A0A140VJS3 (Testicular tissue protein Li 149), Homo sapiens

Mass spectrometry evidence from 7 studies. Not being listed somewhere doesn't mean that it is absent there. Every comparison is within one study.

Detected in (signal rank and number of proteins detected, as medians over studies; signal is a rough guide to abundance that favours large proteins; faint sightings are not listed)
coronary artery smooth muscle cells — no. 520 of 3600 (2 studies, 490 to 540)
liver microtissues — no. 360 of 1300 (1 study)
hTERT-BJ-5ta fibroblasts — no. 500 of 2300 (1 study)
neutrophils — no. 1500 of 2500 (1 study)

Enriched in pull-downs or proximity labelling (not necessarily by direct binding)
anti-GFP pull-downs from human hTERT-RPE1 WDR34-knockout cells stably expressing GFP-tagged proteins | GFP-WDR34 full-length pull-down vs GFP alone | 2.1x (n=2)
GFP-Trap pull-downs from human RPE1 WDR34 knockout cells stably expressing GFP-tagged proteins | GFP-WDR34 wild type pull-down vs GFP alone | 2.3x (n=2)